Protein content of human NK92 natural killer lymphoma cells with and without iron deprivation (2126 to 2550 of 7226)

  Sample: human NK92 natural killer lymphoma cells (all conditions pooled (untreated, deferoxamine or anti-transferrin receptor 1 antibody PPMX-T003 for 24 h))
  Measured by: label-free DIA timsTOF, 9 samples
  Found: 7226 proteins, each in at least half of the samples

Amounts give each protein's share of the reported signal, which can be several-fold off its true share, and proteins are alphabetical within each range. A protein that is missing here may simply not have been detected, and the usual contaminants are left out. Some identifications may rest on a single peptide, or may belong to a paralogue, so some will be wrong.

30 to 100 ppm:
A0A140VKC0 (Testis tissue sperm-binding protein Li 37a); A0A5A4N2X8 (Coagulation factor VII); A8K787 (ADP/ATP translocase); A8K885 (Sorting nexin); A8KA74 (cDNA FLJ76065); AARS2; ABCF3; ACSS1; ADGRL2; ADH5; AFG2A.
AGAP3; AIMP1; AK3; AK6; AKNA; ALG1; ALG5; ANAPC4; ANTKMT; ANXA1; AP1S1.
AP2A2; APIP; AQR; ARFRP1; ARHGAP15; ARHGAP17; ARHGAP18; ARHGAP4; ARMC1; ASCC2; ASCC3.
ASF1A; ATL2; ATP6AP1; ATP6V1H; B2RC06 (Aurora kinase); B3KNM8 (cDNA FLJ14980 fis, clone Y79AA1000181, highly similar to Homo sapiens CGI-01 protein mRNA); B4DN70 (ADP-ribosylation factor); B4DQ92 (cDNA FLJ59379, highly similar to Hematopoietic lineage cell-specific protein); B4E1L5 (cDNA FLJ51601, highly similar to Interferon-induced guanylate-binding protein 1); BCAT1; BCL2.
BCS1L; BIN2; BOP1; BTAF1; C11orf98; C2orf49; CAMK2G; CAPN1; CASP10; CASP8; CAST.
CC2D1A; CCAR1; CCDC22; CCDC59; CCDC97; CCNH; CDK5RAP1; CDK9; CDV3; CHN2; CHP1.
CKAP2; CLPP; CLPX; CMAS; COIL; COMMD3; COPS7B; COX7C; CPSF3; CSNK2A2; CSTF1.
CTR9; CYRIA; DAP; DCAF1; DDA1; DDI2; DDX24; DDX54; DDX55; DHX8; DKFZp686G21220.
DNAAF5; DNAJC13; DOLPP1; DTX3L; DYNC1I2; ECI1; EED; EEF1E1; EEFSEC; ELOC; ELP2.
EMG1; EML4; ENPP4; ENSA; ERCC6L; ERLIN2; ETS1; EXOSC1; EXOSC10; EXOSC6; EXOSC8.
EXT2; FADD; FAM114A2; FAM120A; FAM98B; FBXL12; FRG1; FTL; FUNDC2; GALE; GAR1.
GBF1; GIMAP6; GINS1; GINS2; GLG1; GLMN; GLOD4; GLUL; GMDS; GMIP; GNG2.
GNPNAT1; GTF3C1; GTF3C5; GXYLT1; GZMK; HADHB; HCCS; HCFC1; HECTD1; HEL-176; HIBADH.
HMBS; HMGB3; HMHA1; HNRNPH2; HNRNPLL; HPDL; HPS5; HSH2D; HSPA14; HYCC1; ICAM1.
IDH3G; IGBP1; IGL@; IMPDH; INTS13; INTS7; IQSEC1; ISG20L2; JAK1; JPT2; KDELR1.
KDM1A; KMT2D; KNTC1; LANCL2; LAPTM5; LAS1L; LCK; LDLR; LEMD3; LEO1; LMF2.
LPXN; LRBA; LTV1; M6PR; MAPRE2; MARCHF5; MARK2; MAZ; MBLAC2; MED16; MED23.
MFAP1; MICOS13; MIPEP; MMGT1; MOCS2; MPG; MPI; MRPL22; MRPL23; MRPL37; MRPL48.
MRPL50; MRPS23; MRPS6; MTDH; MTMR1; MTMR14; MTOR; MTR; MTX1; MYCBP2; NAA16.
NAGK; NCAPD3; ND5; NDUFA10; NDUFA6; NDUFA8; NDUFC2; NELFCD; NFATC2; NFU1; NIPBL.
NIT1; NOC2L; NOM1; NOP53; NRAS; NSUN5; NUDT2; NUP214; NUP37; NUP42; OASL.
OGFOD1; ORC3; OSGEP; PAAF1; PABPN1; PAFAH1B1; PARN; PATL1; PCID2; PCLAF; PCYT1A.
PDCD6; PDGFRB; PDXP; PEPD; PEX14; PEX3; PFDN2; PHF3; PHPT1; PIGK; PIGT.
PIK3R4; PLEKHA2; PLSCR1; PMS2; POLD2; POLDIP3; POLR1E; PPIL3; PPP2CA; PPP2R5E; PPP3CB.
PPWD1; PREX1; PRKAG1; PRKCB; PRKCQ; PRKRA; PRP4K; PRPF38A; PRPSAP2; PTCD3; PTPN11.
PTPRCAP; PTRH2; PUS7; Q7L7W2 (Serine/threonine-protein phosphatase 2A 56 kDa regulatory subunit); RAB35; RAB5A; RAB9A; RBBP5; RBM15; RBM39; RBM4.
RCN2; RDH11; RIMOC1; RNASEH2B; RNF149; RPL36; RPP14; RPS15A; RRAS2; RRP1; RRP7A.
RRP8; RSU1; RUNX1; S100A11; S5S2F2 (Perforin); SARS2; SCPEP1; SCYL3; SDHB; SDHD; SEC11C.
SEC14L1; SEC16A; SEC24D; SEC31A; SEC63; SELENOH; SETD3; SH3GLB2; SIK3; SIRT1; SKAP1.
SKIC3; SLBP; SLC19A1; SLC25A20; SLC25A32; SLC27A2; SLC27A3; SLC35B1; SLC38A2; SLC4A7; SLFN13.
SLX9; SMARCC2; SMARCD2; SMPD4; SNAP23; SNTB2; SNX12; SOAT1; SPPL2A; SPTAN1; SRI.
SRRM1; SRXN1; ST13; STAMBP; STAT5B; STRN; STX18; STXBP2; SUGP2; SUN2; SUPT4H1.
SV2A; TACC1; TACC3; TBC1D2B; TBL1XR1; TBL2; TBP; TBRG4; TDP2; TERF2; TESC.
THYN1; TIAL1; TKFC; TM9SF4; TMA7; TMED3; TMED4; TMEM161A; TMEM214; TMEM33; TNFRSF1B.
TOM1; TOMM7; TOR2A; TRAF2; TRAPPC1; TRAPPC8; TRMT10C; TRMT61A; TRPV2; TRRAP; TSNAX.
TTI2; TTPAL; TUT1; TXNDC15; UBA52; UBE2I; UBE2J2; UBQLN2; UBR5; UGDH; UHRF1.
UNC45A; UQCR11; USP28; VAMP7; VAPB; VCL; VIRMA; VPS29; VPS33B; VPS4A; VRK1.
VTA1; WAPL; WASF2; WBP11; WDFY1; WDHD1; WDR6; WDR74; WDR75; WTAP; XPO7.
YJU2; YLPM1; YRDC; ZC3H18; ZNF148; ZNF512; ZNF622.